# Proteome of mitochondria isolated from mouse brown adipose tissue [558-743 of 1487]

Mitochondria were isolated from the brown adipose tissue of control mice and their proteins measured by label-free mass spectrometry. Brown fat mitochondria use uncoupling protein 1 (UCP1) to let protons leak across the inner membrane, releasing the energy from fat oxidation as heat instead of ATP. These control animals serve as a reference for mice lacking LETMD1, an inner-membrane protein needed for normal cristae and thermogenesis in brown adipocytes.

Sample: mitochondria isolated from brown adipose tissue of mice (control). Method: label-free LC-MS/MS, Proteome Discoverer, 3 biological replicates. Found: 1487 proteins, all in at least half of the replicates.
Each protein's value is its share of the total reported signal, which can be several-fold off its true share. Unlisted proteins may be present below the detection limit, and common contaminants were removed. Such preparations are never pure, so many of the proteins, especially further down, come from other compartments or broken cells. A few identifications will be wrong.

- Mdh1 Malate dehydrogenase, cytoplasmic	110 ppm
- Mrpl28 Large ribosomal subunit protein bL28m	110 ppm
- Mrps34 Small ribosomal subunit protein mS34	110 ppm
- Ppia Peptidyl-prolyl cis-trans isomerase A	110 ppm
- Spr Sepiapterin reductase	110 ppm
- Ethe1 Persulfide dioxygenase ETHE1, mitochondrial	110 ppm
- Epb42 Protein 4.2	110 ppm
- Dhrs7b Dehydrogenase/reductase SDR family member 7B	110 ppm
- Ywhag 14-3-3 protein gamma	110 ppm
- Actn3 Alpha-actinin-3	110 ppm
- Fmo1 Flavin-containing monooxygenase 1	110 ppm
- Fkbp8 Peptidyl-prolyl cis-trans isomerase FKBP8	110 ppm
- Mtfp1 Mitochondrial fission process protein 1	110 ppm
- Vps13a Intermembrane lipid transfer protein VPS13A	110 ppm
- Park7 Parkinson disease protein 7 homolog	110 ppm
- Stom Stomatin	110 ppm
- Gpam Glycerol-3-phosphate acyltransferase 1, mitochondrial	110 ppm
- Mrps23 Small ribosomal subunit protein mS23	110 ppm
- Cmc2 COX assembly mitochondrial protein 2 homolog	110 ppm
- Pgd 6-phosphogluconate dehydrogenase, decarboxylating	110 ppm
- Akap1 A-kinase anchor protein 1, mitochondrial	110 ppm
- Tuba1a Tubulin alpha-1A chain	100 ppm
- Lars2 Probable leucine--tRNA ligase, mitochondrial	100 ppm
- Pdia4 Protein disulfide-isomerase A4	100 ppm
- Reep5 Receptor expression-enhancing protein	100 ppm
- Cep350 Centrosome-associated protein 350	100 ppm
- Akr1a1 Aldo-keto reductase family 1 member A1	100 ppm
- Tnnt3 Troponin T, fast skeletal muscle	100 ppm
- Me3 NADP-dependent malic enzyme, mitochondrial	100 ppm
- Gpi Glucose-6-phosphate isomerase	100 ppm
- Mrps9 Small ribosomal subunit protein uS9m	100 ppm
- Cav2 Caveolin-2	100 ppm
- Suox Sulfite oxidase, mitochondrial	100 ppm
- Parl Presenilin-associated rhomboid-like protein, mitochondrial	100 ppm
- Abcb10 ATP-binding cassette sub-family B member 10, mitochondrial	100 ppm
- Akr7a2 Aflatoxin B1 aldehyde reductase member 2	100 ppm
- Mrps6 Small ribosomal subunit protein bS6m	100 ppm
- Mtx3 Metaxin	99 ppm
- Fga Fibrinogen alpha chain	99 ppm
- Ehd1 EH domain-containing protein 1	99 ppm
- Tomm40 Mitochondrial import receptor subunit TOM40 homolog	98 ppm
- Rab6a Ras-related protein Rab-6A	98 ppm
- Acp6 Lysophosphatidic acid phosphatase type 6	98 ppm
- Mrps5 Small ribosomal subunit protein uS5m	98 ppm
- Mtnd1 NADH-ubiquinone oxidoreductase chain 1	98 ppm
- Rrbp1 Ribosome-binding protein 1	98 ppm
- Apoh Beta-2-glycoprotein 1	98 ppm
- Dhrs7 Dehydrogenase/reductase SDR family member 7	98 ppm
- Msrb2 Methionine-R-sulfoxide reductase B2, mitochondrial	97 ppm
- Mrpl17 Large ribosomal subunit protein bL17m	97 ppm
- Slc30a9 Proton-coupled zinc antiporter SLC30A9, mitochondrial	97 ppm
- Miga2 Mitoguardin 2	97 ppm
- Mrpl40 Large ribosomal subunit protein mL40	96 ppm
- Mcu Calcium uniporter protein, mitochondrial	96 ppm
- Mrpl15 Large ribosomal subunit protein uL15m	95 ppm
- Poldip2 Polymerase delta-interacting protein 2	95 ppm
- Epx Eosinophil peroxidase	94 ppm
- Cryzl2 Quinone oxidoreductase-like protein 2	93 ppm
- Mpp1 55 kDa erythrocyte membrane protein	93 ppm
- Hsp90ab1 Heat shock protein HSP 90-beta	92 ppm
- Rab5b Ras-related protein Rab-5B	92 ppm
- Atp1a1 Sodium/potassium-transporting ATPase subunit alpha-1	92 ppm
- Tmem11 Transmembrane protein 11, mitochondrial	92 ppm
- Timm21 Mitochondrial import inner membrane translocase subunit Tim21	92 ppm
- Postn Periostin	92 ppm
- Abcd2 ATP-binding cassette sub-family D member 2	92 ppm
- Q0VG49 Uncharacterized protein C15orf61 homolog	91 ppm
- Mrps30 Large ribosomal subunit protein mL65	91 ppm
- Ces1f Carboxylesterase 1F	91 ppm
- Adck1 AarF domain-containing protein kinase 1	91 ppm
- Cryz Quinone oxidoreductase	91 ppm
- Mrpl3 Large ribosomal subunit protein uL3m	91 ppm
- Rac1 Ras-related C3 botulinum toxin substrate 1	90 ppm
- Scpep1 Retinoid-inducible serine carboxypeptidase	90 ppm
- Eef1a2 Elongation factor 1-alpha 2	90 ppm
- Aspn Asporin	90 ppm
- Arsa Arylsulfatase A	90 ppm
- Mmab Corrinoid adenosyltransferase MMAB	90 ppm
- Vapa Vesicle-associated membrane protein-associated protein A	90 ppm
- Ckmt2 Creatine kinase S-type, mitochondrial	90 ppm
- Acad11 Acyl-CoA dehydrogenase family member 11	89 ppm
- Dcn Decorin	89 ppm
- Rtn4ip1 NAD(P)H oxidoreductase RTN4IP1, mitochondrial	89 ppm
- 2310061I04Rik RIKEN cDNA 2310061I04 gene	88 ppm
- Mpst 3-mercaptopyruvate sulfurtransferase	88 ppm
- Tha1 L-threonine aldolase	85 ppm
- Gm20390 Nucleoside diphosphate kinase	84 ppm
- Mrps27 Small ribosomal subunit protein mS27	84 ppm
- Ganab Neutral alpha-glucosidase AB	84 ppm
- Hint3 Adenosine 5'-monophosphoramidase HINT3	84 ppm
- Lamp1 Lysosome-associated membrane glycoprotein 1	83 ppm
- Sdr39u1 Epimerase family protein SDR39U1	83 ppm
- Mrpl38 Large ribosomal subunit protein mL38	82 ppm
- Ralb Ras-related protein Ral-B	82 ppm
- Mtres1 Mitochondrial transcription rescue factor 1	81 ppm
- Jup Junction plakoglobin	81 ppm
- Add2 Beta-adducin	81 ppm
- Bpgm Bisphosphoglycerate mutase	81 ppm
- Mrps7 Small ribosomal subunit protein uS7m	80 ppm
- Scd1 Acyl-CoA desaturase 1	80 ppm
- Rpl10l Large ribosomal subunit protein uL16-like	80 ppm
- Atp6v1a V-type proton ATPase catalytic subunit A	80 ppm
- Dmac2l ATP synthase subunit s, mitochondrial	80 ppm
- Fabp5 Fatty acid-binding protein 5	79 ppm
- Cnpy2 Protein canopy homolog 2	79 ppm
- Ermp1 Endoplasmic reticulum metallopeptidase 1	79 ppm
- Tmem126a Transmembrane protein 126A	79 ppm
- Naxd ATP-dependent (S)-NAD(P)H-hydrate dehydratase	79 ppm
- Prkcsh Glucosidase 2 subunit beta	79 ppm
- Fahd1 Oxaloacetate tautomerase FAHD1, mitochondrial	79 ppm
- Mavs Mitochondrial antiviral-signaling protein	78 ppm
- Msn Moesin	77 ppm
- Lipa Lysosomal acid lipase/cholesteryl ester hydrolase	76 ppm
- Atpif1 ATP synthase F1 subunit epsilon	76 ppm
- Plin2 Perilipin-2	75 ppm
- Xpnpep3 Xaa-Pro aminopeptidase 3	75 ppm
- Atp5mf ATP synthase F(0) complex subunit f, mitochondrial	74 ppm
- Gfer FAD-linked sulfhydryl oxidase ALR	74 ppm
- Iscu Iron-sulfur cluster assembly enzyme ISCU	74 ppm
- Ywhae 14-3-3 protein epsilon	73 ppm
- Asah1 Acid ceramidase	73 ppm
- Mrps10 Small ribosomal subunit protein uS10m	73 ppm
- Gnb2 Guanine nucleotide-binding protein G(I)/G(S)/G(T) subunit beta-2	72 ppm
- Flad1 FAD synthase	72 ppm
- Nit1 Deaminated glutathione amidase	72 ppm
- Ddost Dolichyl-diphosphooligosaccharide--protein glycosyltransferase 48 kDa subunit	72 ppm
- Fgb Fibrinogen beta chain	72 ppm
- Prdx1 Peroxiredoxin-1	72 ppm
- Rab14 Ras-related protein Rab-14	71 ppm
- Mtarc1 Mitochondrial amidoxime-reducing component 1	71 ppm
- Asph Aspartyl/asparaginyl beta-hydroxylase	71 ppm
- Tecr Very-long-chain enoyl-CoA reductase	70 ppm
- Cox20 Cytochrome c oxidase assembly protein COX20, mitochondrial	70 ppm
- Mrps15 Small ribosomal subunit protein uS15m	70 ppm
- Agpat3 1-acyl-sn-glycerol-3-phosphate acyltransferase gamma	70 ppm
- Tf Serotransferrin	69 ppm
- Myl2 Myosin regulatory light chain 2, ventricular/cardiac muscle isoform	69 ppm
- Gnai2 Guanine nucleotide-binding protein G(i) subunit alpha-2	68 ppm
- Tmem65 Transmembrane protein 65	68 ppm
- Dap3 Small ribosomal subunit protein mS29	68 ppm
- Atp2a2 Sarcoplasmic/endoplasmic reticulum calcium ATPase 2	68 ppm
- Cdc42 Cell division control protein 42 homolog	68 ppm
- Comtd1 Catechol O-methyltransferase domain-containing protein 1	67 ppm
- Gm20671 Phosphatidylserine decarboxylase	67 ppm
- Mrpl16 Large ribosomal subunit protein uL16m	67 ppm
- Cox15 Heme A synthase COX15	67 ppm
- Mrpl44 Large ribosomal subunit protein mL44	67 ppm
- Tmem70 Transmembrane protein 70, mitochondrial	66 ppm
- Mapre1 Microtubule-associated protein RP/EB family member 1	66 ppm
- Mrpl58 Large ribosomal subunit protein mL62	66 ppm
- 0610012G03Rik RIKEN cDNA 0610012G03 gene	66 ppm
- Ndufa11 NADH dehydrogenase [ubiquinone] 1 alpha subcomplex subunit 11	66 ppm
- Neb Nebulin	65 ppm
- Ptpmt1 Phosphatidylglycerophosphatase and protein-tyrosine phosphatase 1	65 ppm
- Herc2 E3 ubiquitin-protein ligase HERC2	65 ppm
- Lactb2 Endoribonuclease LACTB2	64 ppm
- Gadd45gip1 Large ribosomal subunit protein mL64	64 ppm
- Plin3 Perilipin-3	64 ppm
- Arl8b ADP-ribosylation factor-like protein 8B	64 ppm
- Ddx21 Nucleolar RNA helicase 2	63 ppm
- Anxa7 Annexin A7	63 ppm
- Dync1h1 Cytoplasmic dynein 1 heavy chain 1	63 ppm
- Lrrc59 Leucine-rich repeat-containing protein 59	63 ppm
- Sccpdh Saccharopine dehydrogenase-like oxidoreductase	63 ppm
- Marchf5 E3 ubiquitin-protein ligase MARCHF5	63 ppm
- Tmlhe Trimethyllysine dioxygenase, mitochondrial	62 ppm
- G6pdx Glucose-6-phosphate 1-dehydrogenase X	62 ppm
- Nadk2 NAD kinase 2, mitochondrial	62 ppm
- Dnajc15 DnaJ homolog subfamily C member 15	61 ppm
- Lyplal1 Lysophospholipase-like protein 1	61 ppm
- Kpnb1 Importin subunit beta-1	61 ppm
- Mrpl24 Large ribosomal subunit protein uL24m	61 ppm
- Isoc2a Isochorismatase domain-containing protein 2A	60 ppm
- Gcsh Glycine cleavage system H protein, mitochondrial	60 ppm
- Hacd2 Very-long-chain (3R)-3-hydroxyacyl-CoA dehydratase 2	60 ppm
- Mrpl48 39S ribosomal protein L48, mitochondrial	60 ppm
- Casq1 Calsequestrin-1	60 ppm
- Mrps21 Small ribosomal subunit protein bS21m	60 ppm
- Slc25a32 Solute carrier family 25 member 32	60 ppm
- Mtg1 Mitochondrial ribosome-associated GTPase 1	60 ppm
- Pdia6 Protein disulfide-isomerase A6	59 ppm
- Vat1 Synaptic vesicle membrane protein VAT-1 homolog	59 ppm
- Sacm1l Phosphatidylinositol-3-phosphatase SAC1	59 ppm
- Srcap Snf2-related CREBBP activator protein	59 ppm
- Tpi1 Triosephosphate isomerase	58 ppm
- Ttr Transthyretin	58 ppm